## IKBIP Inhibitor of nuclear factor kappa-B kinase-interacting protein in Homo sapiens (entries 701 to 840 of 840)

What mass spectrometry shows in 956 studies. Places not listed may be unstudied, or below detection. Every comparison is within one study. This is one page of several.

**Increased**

* day 2 vs day 0 of neuronal differentiation, in H9 human embryonic stem cells differentiating into induced neurons by NGN2 induction: 1.5x (n=2)
* day 4 vs day 0 of neuronal differentiation, in H9 human embryonic stem cells differentiating into induced neurons by NGN2 induction: 1.6x (n=2)
* FAM134A/B/C, TEX264 and CCPG1 quintuple knockout vs wild type, in day-12 induced neurons derived from human H9 embryonic stem cells: 1.4x (n=3)
* ATG12 knockout vs wild type, in day-12 induced neurons derived from human H9 embryonic stem cells: 1.4x (n=3)
* JC polyomavirus infection (day 14) vs mock infection, in small extracellular vesicles from the supernatant of human iPSC-derived astrocytes: 2x (n=4)
* JC polyomavirus infection (day 21) vs mock infection, in small extracellular vesicles from the supernatant of human iPSC-derived astrocytes: 2.3x (n=4)
* JC polyomavirus infection (day 28) vs mock infection, in small extracellular vesicles from the supernatant of human iPSC-derived astrocytes: 3.2x (n=4)
* iPSC-derived endothelial cells (day 21) vs undifferentiated iPSCs, in human iPSC-derived endothelial cells vs human induced pluripotent stem cells: 19x (n=3)
* day 17 of differentiation vs day 0, in human induced pluripotent stem cells differentiated into keratinocytes in culture: 3.3x (n=5)
* day 3 of neuronal differentiation vs undifferentiated iPSCs, in human KOLF2.1J iPSCs differentiated into neurons in culture: 2x (n=5)
* day 4 of differentiation vs day 0 iPSCs, in human Ff-I01 iPSCs differentiated into hepatocyte-like cells in 2D culture: 2.8x (n=2)
* day 7 of differentiation vs day 0 iPSCs, in human Ff-I01 iPSCs differentiated into hepatocyte-like cells in 2D culture: 2.5x (n=3)
* day 9 of differentiation vs day 0 iPSCs, in human Ff-I01 iPSCs differentiated into hepatocyte-like cells in 2D culture: 2.4x (n=3)
* day 11 of differentiation vs day 0 iPSCs, in human Ff-I01 iPSCs differentiated into hepatocyte-like cells in 2D culture: 2.7x (n=3); this study has 3 more such comparisons
* CDS2 knockout vs control sgRNA, in human K562 leukemia cells: 1.5x (n=4)
* MYLIP knockdown vs non-targeting control, in lysosomes isolated by Lyso-IP from human K562 CRISPRi cells (total lysosomal extract): 1.9x (n=3)
* ATP6V1E1 knockdown vs non-targeting control, in lysosomes isolated by Lyso-IP from human K562 CRISPRi cells (total lysosomal extract): 2.1x (n=3)
* hepatocellular carcinoma tumor vs adjacent non-tumor tissue, in liver tissue from patients with hepatocellular carcinoma: 2.4x (n=124)
* hepatocellular carcinoma tumor vs matched adjacent non-tumor tissue, in liver tissue of hepatocellular carcinoma patients: 2.7x (n=8)
* hepatocellular carcinoma tumor vs adjacent non-tumorous liver, in immune cell-depleted cell pellets (tumor, hepatocyte and stromal cells) from liver tissue of patients with hepatocellular carcinoma: 2.3x (n=29)
* lung tumor vs normal tumor-adjacent tissue, in lung tissue of non-small cell lung cancer patients: 1.6x (n=25)
* M1 macrophages vs monocytes, in monocyte-derived myeloid cells from healthy human blood donors vs monocytes from healthy human blood donors: 2.2x (n=3)
* stimulation (anti-CD3/CD28, IL-12, IL-18, 18 h) vs IL-2 only, in IL-2 expanded human MAIT cells isolated from blood and cultured: 1.8x (n=4)
* TGF-β1 (10 days) vs untreated, in human MCF10A cells: 2.7x (n=2)
* STARD7 shRNA knockdown vs control shRNA, in human MCF7 breast cancer cells: 1.5x (n=3)
* palbociclib (7 days) vs DMSO, in serum-containing medium, in human MDA-MB-231 breast cancer cells: 2x (n=2)
* palbociclib (7 days) vs DMSO, serum-free medium for the last 24 h, in human MDA-MB-231 breast cancer cells: 2.2x (n=3)
* Melbourne Medium vs conventional DMEM, both in 2D culture, in human MDA-MB-231 breast cancer cells: 1.8x (n=4)
* MDA-MB-231 triple-negative breast cancer cells vs non-tumorigenic MCF-10A cells, in human MDA-MB-231 breast cancer cells vs human MCF-10A breast epithelial cells: 1.8x (n=9)
* compound T (48 h) vs DMSO, in human NCI-H660 cells: 1.6x (n=3)
* JWJ-01-306 (5 days) vs DMSO, in human pancreatic ductal adenocarcinoma cells: 2.2x (n=3)
* sotorasib plus JWJ-01-306 vs sotorasib alone (5 days), in human pancreatic ductal adenocarcinoma cells: 2.1x (n=3)
* day 59 duct-like organoids vs day 13 pancreatic progenitors, in pancreatic cells differentiated in vitro from human embryonic stem cell line HUES8: 1.4x (n=3)
* 500 nM brequinar (7 days) vs DMSO, in human PaTu-8902 pancreatic cancer cells: 1.4x (n=3)
* PC3 prostate cancer cells vs benign RWPE-1 cells, both in MEM, in human PC3 prostate cancer cells vs human RWPE-1 benign prostate epithelial cells: 1.5x (n=3)
* day 18 vs day 0 of neuronal induction, 3D culture, in human ReNcell neural stem cells differentiated into neurons: 1.4x (n=2)
* palbociclib 6 days vs 2 days, in human RPE1 cells arrested in G1 with palbociclib: 1.6x (n=3)
* palbociclib alone (enlarged) vs palbociclib plus Torin1 for 6 days, in human RPE1 cells arrested in G1 with palbociclib: 1.5x (n=3)
* FT671 vs DMSO, undifferentiated, in human SH-SY5Y neuroblastoma cells: 3x (n=3)
* retinoic acid in 10% FBS for 6 days vs undifferentiated, in human SH-SY5Y neuroblastoma cells: 2.1x (n=3)
* retinoic acid then retinoic acid plus TPA in 10% FBS for 6 days vs undifferentiated, in human SH-SY5Y neuroblastoma cells: 2.6x (n=3)
* retinoic acid then retinoic acid plus TPA in 3% FBS for 6 days vs undifferentiated, in human SH-SY5Y neuroblastoma cells: 2x (n=3)
* hypoxia vs normoxia, both at pH 7.4, in human SW1222 colorectal cancer cells: 2.1x (n=3)
* chronic vs acute stimulation at day 6, in in vitro stimulated primary human T cells: 2.1x (n=3)
* chronic vs acute stimulation at day 8, in in vitro stimulated primary human T cells: 2.4x (n=3)
* temozolomide for 6 days vs untreated, in human U251 glioblastoma cells under continuous temozolomide treatment: 1.5x (n=5)
* Nutlin-3a (24 h) vs DMSO, in parental cells, in human U2OS osteosarcoma cells: 1.7x (n=10)
* etoposide-resistant WERI-ETOR vs parental WERI-RB1, in human WERI-RB1 retinoblastoma cells: 2.3x (n=5)

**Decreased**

* 22Rv1 prostate cancer cells vs benign RWPE-1 cells, both in MEM, in human 22Rv1 prostate cancer cells vs human RWPE-1 benign prostate epithelial cells: 3.3x (n=3)
* SARS-CoV-2 infection (24 h) vs mock, in human Calu-3 cells: 1.4x (n=3)
* day 120 vs day 0 of differentiation, in human cerebral organoids derived from stem cells: 1.6x (n=4)
* cortical organoids (IDMA medium) vs undifferentiated iPSCs, in 10-week cortical organoids differentiated from human induced pluripotent stem cells vs human induced pluripotent stem cells (UCLiOO017-A-1 line): 5.3x (n=3)
* cortical organoids (BrainPhys medium) vs undifferentiated iPSCs, in 10-week cortical organoids differentiated from human induced pluripotent stem cells vs human induced pluripotent stem cells (UCLiOO017-A-1 line): 1.9x (n=3)
* 14 days of differentiation (PBS) vs undifferentiated, in human neural stem cells differentiated in culture for 14 days vs human neural stem cells in culture: 2x (n=3)
* 30 days of differentiation vs undifferentiated stem cells, in human neocortex-derived neuroepithelial stem cell cultures: 2.5x (n=3)
* 60 days of differentiation vs undifferentiated stem cells, in human neocortex-derived neuroepithelial stem cell cultures: 2.3x (n=3)
* 90 days of differentiation vs undifferentiated stem cells, in human neocortex-derived neuroepithelial stem cell cultures: 3.9x (n=3)
* 120 days of differentiation vs undifferentiated stem cells, in human neocortex-derived neuroepithelial stem cell cultures: 1.6x (n=2)
* hydrocortisone (2.75 µM, 48 h) vs vehicle, in human H1944 lung adenocarcinoma cells grown after hormone deprivation: 1.6x (n=3)
* BRG1 knockout after 8 months vs early time point, in human HCT116 colorectal cancer cells: 1.3x (n=2)
* HNF4A DNA-binding domain deletion vs wild type, at day 9, in hepatic progenitor cells (day 9 of differentiation) derived from human embryonic stem cells: 2x (n=4)
* iPSC 201B7 vs parental dermal fibroblasts, in human induced pluripotent stem cells 201B7 vs human dermal fibroblasts HDF1388 in culture: 11x (n=3)
* day 10 of neuronal differentiation vs undifferentiated iPSCs, in human KOLF2.1J iPSCs differentiated into neurons in culture: 1.8x (n=5)
* day 14 of neuronal differentiation vs undifferentiated iPSCs, in human KOLF2.1J iPSCs differentiated into neurons in culture: 2x (n=5)
* day 21 of neuronal differentiation vs undifferentiated iPSCs, in human KOLF2.1J iPSCs differentiated into neurons in culture: 2.2x (n=5)
* day 28 of neuronal differentiation vs undifferentiated iPSCs, in human KOLF2.1J iPSCs differentiated into neurons in culture: 3.1x (n=5)
* basal-out suspension culture vs Matrigel culture, both in differentiation medium for 6 days, in human jejunal enteroids derived from adult stem cells: 9.8x (n=4)
* apical-out suspension culture vs Matrigel culture, both in differentiation medium for 6 days, in human jejunal enteroids derived from adult stem cells: 3.1x (n=4)
* differentiation day 3 (72 h) vs proliferating myoblasts (day -1), in immortalized human KM155C25 skeletal muscle satellite cells: 1.5x (n=3)
* differentiation day 4 (96 h) vs proliferating myoblasts (day -1), in immortalized human KM155C25 skeletal muscle satellite cells: 1.6x (n=3)
* hepatocellular carcinoma vs intrahepatic cholangiocarcinoma on normal liver, in fresh-frozen tumour tissue from patients with liver or bile duct cancers: 2.2x (n=6)
* LNCaP prostate cancer cells vs benign RWPE-1 cells, both in MEM, in human LNCaP prostate cancer cells vs human RWPE-1 benign prostate epithelial cells: 2.4x (n=3)
* long-term estrogen-deprived (LTED) cells in their own estrogen-free medium vs parental cells in normal medium, in human MCF7 breast cancer cells: 1.6x (n=3)
* long-term estrogen deprivation vs parental regular medium, in human MCF7 breast cancer cells: 2.2x (n=3)
* YKL-06-102 (24 h) vs DMSO, in human MM.1S multiple myeloma cells: 1.4x (n=2)
* day 10 vs day 1 of differentiation, without IGF1, in primary human myotubes differentiated in culture from skeletal muscle myoblasts in serum-free medium: 1.7x (n=4)
* day 10 vs day 1 of differentiation, with IGF1, in primary human myotubes differentiated in culture from skeletal muscle myoblasts in serum-free medium: 1.7x (n=4)
* long-term zinc treatment vs untreated, in human PC-3 prostate cancer cells: 2.2x (n=3)
* STAU1 knockdown vs control, in human RD embryonal rhabdomyosarcoma cells: 1.6x (n=3)
* differentiated vs undifferentiated, wild type, in human SH-SY5Y neuroblastoma cells: 1.7x (n=3)
* periprosthetic joint infection vs non-infectious arthroplasty failure, in sonicate fluid from arthroplasty components removed at revision surgery from people: 1.7x (n=24)
* 32 °C vs 37 °C in non-silencing control cells, in human U-2 OS osteosarcoma cells: 1.8x (n=4)

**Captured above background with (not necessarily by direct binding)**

* calnexin-HA pull-down vs untagged-cell pull-down, mock-infected, in anti-HA pull-downs of ER-enriched post-mitochondrial fractions from human A549 cells: 8.6x (n=6)
* V5-MSR1 pull-down vs V5-EGFP pull-down, both after IFNα, in anti-V5 pull-downs from human A549 cells expressing doxycycline-induced V5-tagged proteins: quantified only in MSR1 IFN (n=3)
* FLAG-PLIN5 pull-down vs FLAG-β-Gal pull-down, in anti-FLAG pull-downs from human AC16 cardiomyocytes: quantified only in PLIN5 wt IP (n=3)
* FLAG-PLIN5(Δ461-463) pull-down vs FLAG-β-Gal pull-down, in anti-FLAG pull-downs from human AC16 cardiomyocytes: quantified only in PLIN5 Δ461-463 IP (n=3)
* StcE E447D pull-down vs unenriched lysate, in StcE E447D mucin pull-downs from human Capan-2 pancreatic cancer cell lysate vs human Capan-2 pancreatic cancer cell lysate: 29x (n=3)
* IL-23alpha co-IP vs empty vector, both UV-irradiated, in co-immunoprecipitates from transfected human cells: quantified only in IL-23alpha wt UV (n=3)
* PHB2-BirA*-Flag pull-down vs BirA*-Flag alone, in streptavidin pull-downs from human cultured cells expressing BirA*-Flag fusions: 3.7x (n=3)
* TXNDC15-GFP pull-down vs control IP, in GFP pull-downs from human cultured epithelial cells: quantified only in TXNDC15-GFP IP (n=2)
* mEGFP-STXBP5 VAMP-like domain pull-down vs mEGFP alone, in GFP-nanobody pull-downs from human endothelial cells expressing mEGFP-tagged proteins: 2.4x (n=3)
* V5-MOSPD2 pull-down vs untagged control pull-down, in anti-V5 nanobody pull-downs from Toxoplasma gondii ME49-infected human foreskin fibroblasts: quantified only in V5-MOSPD2 bait (n=2)
* GFP-FIP200 pull-down vs GFP alone, EBSS starvation for 2 h, in GFP-Trap pull-downs from doxycycline-induced human Flp-In T-REx 293 cells: 4.9x (n=3)
* GPER1-APEX2 proximity labelling vs APEX2-NES control, in streptavidin pull-downs of biotinylated proteins from human HEK293T cells transiently expressing APEX2 fusion proteins: 150x (n=3)
* GPER1-APEX2 with estradiol vs APEX2-NES control, in streptavidin pull-downs of biotinylated proteins from human HEK293T cells transiently expressing APEX2 fusion proteins: 61x (n=3)
* PLD3-FLAG pull-down vs untagged PLD3 control, in anti-FLAG pull-downs from human HEK293T cells co-expressing PLD3 and FICD: quantified only in PLD3-FLAG bait (n=3)
* EMC1-myc (Bpa variants) pull-down vs empty vector control, in anti-myc pull-downs from human HEK293T cells: 2.8x (n=4)
* ER-tag anti-HA IP vs control-tag IP, in human HEK293T cells expressing EMC3-mScarlet epitope-tag constructs: quantified only in ER IP (n=3)
* TurboID-TMEM120A vs TurboID-NES, in streptavidin pull-downs from ER membrane fractions of human HEK293T cells treated with oleic acid: 11x (n=3)
* His-VHHp62 pull-down vs beads without VHHp62, in anti-His magnetic bead pull-downs from lysates of human Huh7 cells: 15x (n=3)
* Ac4GalNAz-labelled pull-down vs vehicle (DMSO) pull-down, in streptavidin pull-downs of newly synthesized extracellular matrix proteins from human NCI-H358 lung carcinoma cells grown in decellularized rat lung scaffolds: quantified only in scaffold Ac4GalNAz (n=3)
* ZDHHC20(Y181G) vs wild-type ZDHHC20, both labelled with 18-Bz probe, in probe-labelled, click-enriched proteins from human PANC-1 cells overexpressing ZDHHC20: quantified only in Y181G mutant (n=4)
* HILPDA-TurboID pull-down vs NES-TurboID pull-down, in streptavidin pull-downs from human RCC4 clear cell renal carcinoma cells expressing TurboID fusions: quantified only in HILPDA bait (n=2)
* probe 2 vs Navtemadlin alone without probe, in streptavidin-enriched proteins from human SJSA-1 cells photo-crosslinked with clickable probes: 2.2x (n=4)
* OB-b3 probe (1 µM) vs null probe (20 µM), in biotin-azide Neutravidin pull-downs of photo-crosslinked probe-labelled proteins from human SJSA-1 cells: 2.8x (n=4)
* OP-1 probe (10 µM) vs null probe (20 µM), in biotin-azide Neutravidin pull-downs of photo-crosslinked probe-labelled proteins from human SJSA-1 cells: 2.2x (n=4)
* PP-2 probe (5 µM) vs null probe (20 µM), in biotin-azide Neutravidin pull-downs of photo-crosslinked probe-labelled proteins from human SJSA-1 cells: 3x (n=4)
* OB-b3 probe vs parent compound OB-b alone, in streptavidin-type (NeutrAvidin) enrichment of probe-labelled proteins from human SJSA-1 cells: quantified only in probe (n=4)
* NS4A BioID vs negative control, in BioID proximity-labelled proteins from human T-REx HEK293 cells: 16x (n=4)
* NS4B BioID vs negative control, in BioID proximity-labelled proteins from human T-REx HEK293 cells: 9.3x (n=4)

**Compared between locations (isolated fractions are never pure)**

* embryonal carcinoma cells vs foreskin fibroblasts, in Homo sapiens: 2x lower (n=3)
* blood outgrowth endothelial cells vs umbilical vein endothelial cells, both untreated, in Homo sapiens: 2.2x higher (n=3)
* cancer-associated fibroblasts vs cancer cell lines, in Homo sapiens: 4.1x higher (n=3)
* embryonic stem cells vs foreskin fibroblasts, in Homo sapiens: quantified only in Fibroblasts (n=3)
* fibroblasts vs embryonic stem cells, in Homo sapiens: 2.2x higher (n=3)
* fibroblasts vs iPSCs, in Homo sapiens: 8.1x higher (n=3)
* foreskin fibroblasts vs H9 embryonic stem cells, in Homo sapiens: 5.1x higher (n=3)
* foreskin fibroblasts vs HS980 embryonic stem cells, in Homo sapiens: 6.3x higher (n=3)
* nuclear vs cytoplasmic fraction, mock-infected, in Homo sapiens foreskin fibroblasts: 1.5x lower (n=3)
* plasma membrane vs crude membrane in HBMEC/ciB cells, in Homo sapiens HBMEC/ciB cells: 1.7x lower (n=3)
* HBMEC/ciB vs hCMEC/D3 plasma membrane, in Homo sapiens plasma membrane: 2.1x lower (n=3)
* plasma membrane vs crude membrane in hCMEC/D3 cells, in Homo sapiens hCMEC/D3 cells: 1.7x lower (n=3)
* immortalized HCMEC/D3 cells vs primary HBMVEC, in Homo sapiens: 2.8x lower (n=3)
* microsomes vs cell lysate, in human HEK293T cells expressing cleavable epitope-tagged REEP5: 1.7x higher (n=3)
* hepatic stellate cells vs hepatocytes, in Homo sapiens: 180x higher (n=3)
* HepG2 cells vs PH5CH hepatocytes, in Homo sapiens: 1.9x higher (n=3)
* HT-29 cells vs iPSCs, in Homo sapiens: 2.4x lower (n=3)
* Huh-7 Lunet hepatoma cells vs HEK293 cells, in Homo sapiens: 2.3x higher (n=4)
* HUVECs vs iPSCs, in Homo sapiens: 14x higher (n=3)
* hiPS cells vs HEK293 cells, both carrying inducible KRAB-dCas9, in Homo sapiens: 4.3x lower (n=3)
* KURAMOCHI vs NIHOVCAR3 cells, in Homo sapiens: 2.5x higher (n=6)
* KURAMOCHI vs CAOV3 cells, in Homo sapiens: 2.1x higher (n=6)
* liver sinusoidal endothelial cells vs hepatocytes, in Homo sapiens: 95x higher (n=3)
* MoVes vs small EVs, in extracellular vesicles from human MDA-MB-231 breast cancer cells: 95x higher (n=3)
* stroma vs tumor epithelium, in Homo sapiens: 5.2x higher (n=15)
* PC3 vs 22RV1 cells, both vehicle controls in full medium, in Homo sapiens: 6.5x higher (n=2)
* SCC-25 cells vs HSC-6 cells, in Homo sapiens: 3.1x higher (n=3)
* extruded nanovesicles vs whole cell lysate, in Homo sapiens trophectoderm stem cells: 3.4x higher (n=5)
* extracellular vesicles vs whole cell lysate, in Homo sapiens trophectoderm stem cells: 2.9x lower (n=6)

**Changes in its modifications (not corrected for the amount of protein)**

* S24 phosphorylation (Q70UQ0): vvDD-IL2 vaccinia virus infection vs mock, in human PANC-1 pancreatic carcinoma cells: 2.4x higher (n=4)